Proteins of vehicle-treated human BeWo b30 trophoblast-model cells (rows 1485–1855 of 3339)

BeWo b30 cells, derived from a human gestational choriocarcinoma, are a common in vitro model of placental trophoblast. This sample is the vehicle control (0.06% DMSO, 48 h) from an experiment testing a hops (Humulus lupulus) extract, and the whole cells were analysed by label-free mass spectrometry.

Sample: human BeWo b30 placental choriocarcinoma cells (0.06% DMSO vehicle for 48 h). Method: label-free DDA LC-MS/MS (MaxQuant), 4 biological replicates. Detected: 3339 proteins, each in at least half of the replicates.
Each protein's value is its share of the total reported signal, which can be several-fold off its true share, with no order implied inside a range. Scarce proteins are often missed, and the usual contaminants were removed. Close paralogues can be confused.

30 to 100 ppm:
gene	protein name
ACAA1	3-ketoacyl-CoA thiolase, peroxisomal
ACAA2	3-ketoacyl-CoA thiolase, mitochondrial
ACBD3	Golgi resident protein GCP60
ACOT13	Acyl-coenzyme A thioesterase 13
ACTR2	Actin-related protein 2
ADPRS	ADP-ribosylhydrolase ARH3
AK3	GTP:AMP phosphotransferase AK3, mitochondrial
AKT1S1	Proline-rich AKT1 substrate 1
ALPL	Alkaline phosphatase, tissue-nonspecific isozyme
ANKHD1	Ankyrin repeat and KH domain-containing protein 1
ANP32B	Acidic leucine-rich nuclear phosphoprotein 32 family member B
ARFGAP1	ADP-ribosylation factor GTPase-activating protein 1
ARHGAP17	Rho GTPase-activating protein 17
ARHGAP29	Rho GTPase-activating protein 29
ARID1A	AT-rich interactive domain-containing protein 1A
ARL6IP4	ADP-ribosylation factor-like protein 6-interacting protein 4
ARMC6	Armadillo repeat-containing protein 6
ARMT1	Damage-control phosphatase ARMT1
ARPC1B	Actin-related protein 2/3 complex subunit 1B
ARPC3	Actin-related protein 2/3 complex subunit 3
ASCC3	Activating signal cointegrator 1 complex subunit 3
ASDURF	ASNSD1 upstream open reading frame protein
ATP5MK	ATP synthase F(0) complex subunit k, mitochondrial
ATXN2	Ataxin-2
BABAM1	BRISC and BRCA1-A complex member 1
BACC1	BPTF-associated chromatin complex component 1
BET1	BET1 homolog
BICD2	Protein bicaudal D homolog 2
BPGM	Bisphosphoglycerate mutase
BRD3	Bromodomain-containing protein 3
C2orf49	Ashwin
CAND1	Cullin-associated NEDD8-dissociated protein 1
CAPZA2	F-actin-capping protein subunit alpha-2
CCP110	Centriolar coiled-coil protein of 110 kDa
CD55	Complement decay-accelerating factor
CDK11A	Cyclin-dependent kinase 11A
CEBPG	CCAAT/enhancer-binding protein gamma
CENPC	Centromere protein C
CETN3	Centrin-3
CFDP1	Craniofacial development protein 1
CHAMP1	Chromosome alignment-maintaining phosphoprotein 1
CHLSN	Protein cholesin
CKAP2	Cytoskeleton-associated protein 2
CKAP5	Cytoskeleton-associated protein 5
CKB	Creatine kinase B-type
CNBP	CCHC-type zinc finger nucleic acid binding protein
CNOT3	CCR4-NOT transcription complex subunit 3
CNPY4	Protein canopy homolog 4
COA6	Cytochrome c oxidase assembly factor 6 homolog
COIL	Coilin
COPB1	Coatomer subunit beta
COPS4	COP9 signalosome complex subunit 4
COPS7B	COP9 signalosome complex subunit 7b
COPZ1	Coatomer subunit zeta-1
CORO1B	Coronin-1B
CPPED1	Serine/threonine-protein phosphatase CPPED1
CRELD2	Protein disulfide isomerase CRELD2
CSDE1	Cold shock domain-containing protein E1
CSNK2A1	Casein kinase II subunit alpha
CTPS1	CTP synthase 1
CTSL	Procathepsin L
CTSV	Cathepsin L2
DAB2	Disabled homolog 2
DAP	Death-associated protein 1
DCPS	m7GpppX diphosphatase
DCTN1	Dynactin subunit 1
DIABLO	Diablo IAP-binding mitochondrial protein
DKC1	H/ACA ribonucleoprotein complex subunit DKC1
DLAT	Dihydrolipoyllysine-residue acetyltransferase component of pyruvate dehydrogenase complex, mitochondrial
DLG1	Disks large homolog 1
DLGAP5	Disks large-associated protein 5
DNAJB12	DnaJ homolog subfamily B member 12
DNAJC21	DnaJ homolog subfamily C member 21
DNASE2	Deoxyribonuclease-2-alpha
DNMT3B	DNA (cytosine-5)-methyltransferase 3B
DPF2	Zinc finger protein ubi-d4
DPF3	Zinc finger protein DPF3
DRAP1	Dr1-associated corepressor
DST	Dystonin
DUSP3	Dual specificity protein phosphatase 3
ECE1	Endothelin-converting enzyme 1
ECHDC3	Enoyl-CoA hydratase domain-containing protein 3, mitochondrial
EFTUD2	116 kDa U5 small nuclear ribonucleoprotein component
EIF2AK2	Interferon-induced, double-stranded RNA-activated protein kinase
EIF2S1	Eukaryotic translation initiation factor 2 subunit 1
EIF3A	Eukaryotic translation initiation factor 3 subunit A
EIF3C	Eukaryotic translation initiation factor 3 subunit C
EIF3M	Eukaryotic translation initiation factor 3 subunit M
EP300	Histone acetyltransferase p300
EPB41L2	Band 4.1-like protein 2
ERLIN1	Erlin-1
EXOSC4	Exosome complex component RRP41
FAM169A	Soluble lamin-associated protein of 75 kDa
FAM32A	Protein FAM32A
FDPS	Farnesyl pyrophosphate synthase
FECH	Ferrochelatase, mitochondrial
FHL2	Four and a half LIM domains protein 2
FKBP9	Peptidyl-prolyl cis-trans isomerase FKBP9
FRMPD3	FERM and PDZ domain-containing protein 3
GAA	Lysosomal alpha-glucosidase
GABPB1	GA-binding protein subunit beta-1
GAPVD1	GTPase-activating protein and VPS9 domain-containing protein 1
GINS2	DNA replication complex GINS protein PSF2
GINS4	DNA replication complex GINS protein SLD5
GLUD1	Glutamate dehydrogenase 1, mitochondrial
GNB2	Guanine nucleotide-binding protein G(I)/G(S)/G(T) subunit beta-2
GOLGA5	Golgin subfamily A member 5
GOLM2	Protein GOLM2
GPATCH4	G patch domain-containing protein 4
GPATCH8	G patch domain-containing protein 8
GSKIP	GSK3B-interacting protein
GSS	Glutathione synthetase
GSTO1	Glutathione S-transferase omega-1
GTF2A1	Transcription initiation factor IIA subunit 1
H2BC3	Histone H2B type 1-B
HADHB	Trifunctional enzyme subunit beta, mitochondrial
HAGH	Hydroxyacylglutathione hydrolase, mitochondrial
HAX1	HCLS1-associated protein X-1
HGH1	Protein HGH1 homolog
HLA-B	HLA class I histocompatibility antigen, B alpha chain
HOMER1	Homer protein homolog 1
HSPB6	Heat shock protein beta-6
HSPB8	Heat shock protein beta-8
HSPBP1	Hsp70-binding protein 1
IKBKG	NF-kappa-B essential modulator
INIP	SOSS complex subunit C
JAM3	Junctional adhesion molecule C
JUND	Transcription factor JunD
KDM3B	Lysine-specific demethylase 3B
KIAA1143	Uncharacterized protein KIAA1143
KIF2C	Kinesin-like protein KIF2C
LACTB2	Endoribonuclease LACTB2
LBR	Delta(14)-sterol reductase LBR
LIG1	DNA ligase 1
LIG3	DNA ligase 3
LIMD1	LIM domain-containing protein 1
LIN28A	Protein lin-28 homolog A
LLPH	Protein LLP homolog
LMO7	LIM domain only protein 7
LONP1	Lon protease homolog, mitochondrial
LRRFIP2	Leucine-rich repeat flightless-interacting protein 2
LSM12	Protein LSM12
LSM14A	Protein LSM14 homolog A
LSR	Lipolysis-stimulated lipoprotein receptor
LTA4H	Leukotriene A-4 hydrolase
LUC7L	Putative RNA-binding protein Luc7-like 1
LYAR	Cell growth-regulating nucleolar protein
LYRM7	Complex III assembly factor LYRM7
MAP4K4	Mitogen-activated protein kinase kinase kinase kinase 4
MAT2A	S-adenosylmethionine synthase isoform type-2
MCM2	DNA replication licensing factor MCM2
MEAF6	Chromatin modification-related protein MEAF6
MED1	Mediator of RNA polymerase II transcription subunit 1
MED10	Mediator of RNA polymerase II transcription subunit 10
MED19	Mediator of RNA polymerase II transcription subunit 19
MED4	Mediator of RNA polymerase II transcription subunit 4
MIA2	Melanoma inhibitory activity protein 2
MRPL23	Large ribosomal subunit protein uL23m
MRPL30	Large ribosomal subunit protein uL30m
MRPL40	Large ribosomal subunit protein mL40
MRPL55	Large ribosomal subunit protein mL55
MRPS18B	Small ribosomal subunit protein mS40
MRPS34	Small ribosomal subunit protein mS34
MSH6	DNA mismatch repair protein Msh6
MSN	Moesin
MTA2	Metastasis-associated protein MTA2
MTDH	Protein LYRIC
MXRA7	Matrix-remodeling-associated protein 7
MYL6B	Myosin light chain 6B
MYL9	Myosin regulatory light polypeptide 9
NCBP3	Nuclear cap-binding protein subunit 3
NCOR2	Nuclear receptor corepressor 2
NDC80	Kinetochore protein NDC80 homolog
NDUFAF4	NADH dehydrogenase [ubiquinone] 1 alpha subcomplex assembly factor 4
NDUFB1	NADH dehydrogenase [ubiquinone] 1 beta subcomplex subunit 1
NDUFS5	NADH dehydrogenase [ubiquinone] iron-sulfur protein 5
NDUFS8	NADH dehydrogenase [ubiquinone] iron-sulfur protein 8, mitochondrial
NES	Nestin
NFS1	Cysteine desulfurase
NFYB	Nuclear transcription factor Y subunit beta
NIF3L1	NIF3-like protein 1
NIFK	MKI67 FHA domain-interacting nucleolar phosphoprotein
NLN	Neurolysin, mitochondrial
NOL7	U3 small nucleolar RNA-associated protein NOL7
NPM3	Nucleoplasmin-3
NQO2	
NRAS	GTPase NRas
NRBP1	Nuclear receptor-binding protein
NUDT4	Diphosphoinositol polyphosphate phosphohydrolase 2
NUP107	Nuclear pore complex protein Nup107
NUP35	Nucleoporin NUP35
NUP54	Nucleoporin p54
OCLN	Occludin
OGFR	Opioid growth factor receptor
ORC2	Origin recognition complex subunit 2
OSBPL9	Oxysterol-binding protein-related protein 9
PAM16	Mitochondrial import inner membrane translocase subunit TIM16
PAPOLA	Poly(A) polymerase alpha
PBK	Lymphokine-activated killer T-cell-originated protein kinase
PCF11	Pre-mRNA cleavage complex 2 protein Pcf11
PCK2	Phosphoenolpyruvate carboxykinase [GTP], mitochondrial
PDCD10	Programmed cell death protein 10
PDHX	Pyruvate dehydrogenase protein X component, mitochondrial
PEX14	Peroxisomal membrane protein PEX14
PHAX	Phosphorylated adapter RNA export protein
PHF2	Lysine-specific demethylase PHF2
PINX1	PIN2/TERF1-interacting telomerase inhibitor 1
PITPNA	Phosphatidylinositol transfer protein alpha isoform
PLEC	Plectin
PMPCA	Mitochondrial-processing peptidase subunit alpha
PMPCB	Mitochondrial-processing peptidase subunit beta
PMVK	Phosphomevalonate kinase
PNP	Purine nucleoside phosphorylase
POFUT1	GDP-fucose protein O-fucosyltransferase 1
POLDIP3	Polymerase delta-interacting protein 3
POLR2E	DNA-directed RNA polymerases I, II, and III subunit RPABC1
POM121C	Nuclear envelope pore membrane protein POM 121C
POU2F1	POU domain, class 2, transcription factor 1
PPIG	Peptidyl-prolyl cis-trans isomerase G
PPP1R2	Protein phosphatase inhibitor 2
PPP1R9B	Neurabin-2
PPP2R2A	Serine/threonine-protein phosphatase 2A 55 kDa regulatory subunit B alpha isoform
PRC1	Protein regulator of cytokinesis 1
PRPF6	Pre-mRNA-processing factor 6
PRR14L	Protein PRR14L
PRRC1	Protein PRRC1
PSMA2	Proteasome subunit alpha type-2
PSTPIP2	Proline-serine-threonine phosphatase-interacting protein 2
PTK7	Inactive tyrosine-protein kinase 7
QARS1	Glutamine--tRNA ligase
RAB14	Ras-related protein Rab-14
RAB23	Ras-related protein Rab-23
RAB5A	Ras-related protein Rab-5A
RABGGTB	Geranylgeranyl transferase type-2 subunit beta
RABL6	Rab-like protein 6
RAD50	DNA repair protein RAD50
RAMAC	RNA guanine-N7 methyltransferase activating subunit
RANBP3	Ran-binding protein 3
RAP2C	Ras-related protein Rap-2c
RBBP6	E3 ubiquitin-protein ligase RBBP6
RBBP8NL	RBBP8 N-terminal-like protein
RBM19	Probable RNA-binding protein 19
RBPMS	RNA-binding protein with multiple splicing
RFC2	Replication factor C subunit 2
RHOC	Rho-related GTP-binding protein RhoC
RING1	E3 ubiquitin-protein ligase RING1
RNF2	E3 ubiquitin-protein ligase RING2
RNF213	E3 ubiquitin-protein ligase RNF213
ROCK1	Rho-associated protein kinase 1
ROCK2	Rho-associated protein kinase 2
RPL13	Large ribosomal subunit protein eL13
RPL23	Large ribosomal subunit protein uL14
RPL38	Large ribosomal subunit protein eL38
RPL7	Large ribosomal subunit protein uL30
RPRD2	Regulation of nuclear pre-mRNA domain-containing protein 2
RPS11	Small ribosomal subunit protein uS17
RPS2	Small ribosomal subunit protein uS5
RPS23	Small ribosomal subunit protein uS12
RPS29	Small ribosomal subunit protein uS14
RRP36	Ribosomal RNA processing protein 36 homolog
RTF1	RNA polymerase-associated protein RTF1 homolog
RTF2	Replication termination factor 2
SAP130	Histone deacetylase complex subunit SAP130
SCAF4	SR-related and CTD-associated factor 4
SCARB2	Lysosome membrane protein 2
SDE2	Splicing regulator SDE2
SEC16A	Protein transport protein Sec16A
SEC61G	Protein transport protein Sec61 subunit gamma
SEC63	Translocation protein SEC63 homolog
SELENOM	Selenoprotein M
SEMA4C	Semaphorin-4C
SF3B3	Splicing factor 3B subunit 3
SH3BGRL	Adapter SH3BGRL
SH3GLB1	Endophilin-B1
SH3KBP1	SH3 domain-containing kinase-binding protein 1
SH3PXD2B	SH3 and PX domain-containing protein 2B
SLC30A1	Proton-coupled zinc antiporter SLC30A1
SLC7A5	Large neutral amino acids transporter small subunit 1
SLTM	SAFB-like transcription modulator
SLU7	Pre-mRNA-splicing factor SLU7
SMAP1	Stromal membrane-associated protein 1
SMC2	Structural maintenance of chromosomes protein 2
SMC3	Structural maintenance of chromosomes protein 3
SNRNP200	U5 small nuclear ribonucleoprotein 200 kDa helicase
SNRPF	Small nuclear ribonucleoprotein F
SNX1	Sorting nexin-1
SP3	Transcription factor Sp3
SP6	Transcription factor Sp6
SPC24	Kinetochore protein Spc24
SPC25	Kinetochore protein Spc25
SPEN	Msx2-interacting protein
SPIN1	Spindlin-1
SPTBN4	Spectrin beta chain, non-erythrocytic 4
SRA1	Steroid receptor RNA activator 1
SSBP3	Single-stranded DNA-binding protein 3
STAM2	Signal transducing adapter molecule 2
STRBP	Spermatid perinuclear RNA-binding protein
STX4	Syntaxin-4
SYNE2	Nesprin-2
TACC1	Transforming acidic coiled-coil-containing protein 1
TAF10	Transcription initiation factor TFIID subunit 10
TAF9	Transcription initiation factor TFIID subunit 9
TBC1D13	TBC1 domain family member 13
TBC1D5	TBC1 domain family member 5
TBCB	Tubulin-folding cofactor B
TGOLN2	Trans-Golgi network integral membrane protein 2
THYN1	Thymocyte nuclear protein 1
TIMM8A	Mitochondrial import inner membrane translocase subunit Tim8 A
TIPRL	TIP41-like protein
TJAP1	Tight junction-associated protein 1
TLE3	Transducin-like enhancer protein 3
TMA16	Translation machinery-associated protein 16
TMED2	Transmembrane emp24 domain-containing protein 2
TMED5	Transmembrane emp24 domain-containing protein 5
TMEM109	Voltage-gated monoatomic cation channel TMEM109
TMEM132D	Transmembrane protein 132D
TOMM40	Mitochondrial import receptor subunit TOM40 homolog
TPMT	Thiopurine S-methyltransferase
TPP1	Tripeptidyl-peptidase 1
TRAP1	Heat shock protein 75 kDa, mitochondrial
TRIP11	Thyroid receptor-interacting protein 11
TRMT10C	tRNA methyltransferase 10 homolog C
TXNDC9	Thioredoxin domain-containing protein 9
TYMS	Thymidylate synthase
UBE2R2	Ubiquitin-conjugating enzyme E2 R2
UCK2	Uridine-cytidine kinase 2
UPF1	Regulator of nonsense transcripts 1
UQCRC2	Cytochrome b-c1 complex subunit 2, mitochondrial
UQCRFS1	Cytochrome b-c1 complex subunit Rieske, mitochondrial
URI1	Unconventional prefoldin RPB5 interactor 1
USO1	General vesicular transport factor p115
USP15	Ubiquitin carboxyl-terminal hydrolase 15
VPS29	Vacuolar protein sorting-associated protein 29
VPS36	Vacuolar protein-sorting-associated protein 36
VPS4A	Vacuolar protein sorting-associated protein 4A
WASL	Actin nucleation-promoting factor WASL
WDR12	Ribosome biogenesis protein WDR12
WDR33	pre-mRNA 3' end processing protein WDR33
WIPF2	WAS/WASL-interacting protein family member 2
WIZ	Protein Wiz
WTAP	Pre-mRNA-splicing regulator WTAP
XRCC1	DNA repair protein XRCC1
YME1L1	ATP-dependent zinc metalloprotease YME1L1
YRDC	Threonylcarbamoyl-AMP synthase
YTHDF3	YTH domain-containing family protein 3
YY1	Transcriptional repressor protein YY1
ZC3H8	Zinc finger CCCH domain-containing protein 8
ZMYND8	MYND-type zinc finger-containing chromatin reader ZMYND8
ZNF185	Zinc finger protein 185
ZNF830	Zinc finger protein 830

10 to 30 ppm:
symbol	protein name
AAK1	AP2-associated protein kinase 1
ACBD6	Acyl-CoA-binding domain-containing protein 6
ANKRD30A	Ankyrin repeat domain-containing protein 30A
BNIP1	Vesicle transport protein SEC20
CEBPB	CCAAT/enhancer-binding protein beta
CMC1	COX assembly mitochondrial protein homolog
CUSTOS	Protein CUSTOS
FAM177A1	Protein FAM177A1
FDXR	NADPH:adrenodoxin oxidoreductase, mitochondrial
FNBP4	Formin-binding protein 4
LZIC	Protein LZIC
MAP1LC3B	Microtubule-associated protein 1 light chain 3 beta
MPHOSPH6	M-phase phosphoprotein 6
NOP14	Nucleolar protein 14
PPHLN1	Periphilin-1
RAB9A	Ras-related protein Rab-9A
RNF113A	E3 ubiquitin-protein ligase RNF113A
RNF20	E3 ubiquitin-protein ligase BRE1A
RWDD4	RWD domain-containing protein 4
SETD7	Histone-lysine N-methyltransferase SETD7
SFXN1	Sideroflexin-1